Title: Equus caballus SHMT2, Serine hydroxymethyltransferase

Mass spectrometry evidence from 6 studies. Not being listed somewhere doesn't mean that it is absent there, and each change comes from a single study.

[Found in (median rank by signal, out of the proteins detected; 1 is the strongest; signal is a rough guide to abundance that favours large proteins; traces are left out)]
• myofibroblasts  #440 of 3200 (1 study)
• left ventricle  #1000 of 3600 (2 studies, 630 to 1400)
• right atrium  #1100 of 3900 (2 studies, 690 to 1500)
• right ventricle  #1600 of 4600 (1 study)
• left atrium  #1400 of 3100 (3 studies, 620 to 1500)
• articular cartilage  #1500 of 3000 (1 study)
• deep digital flexor tendon  #2000 of 3900 (1 study)
• common digital extensor tendon  #2000 of 3800 (1 study)
• superficial digital flexor tendon  #2600 of 4600 (1 study)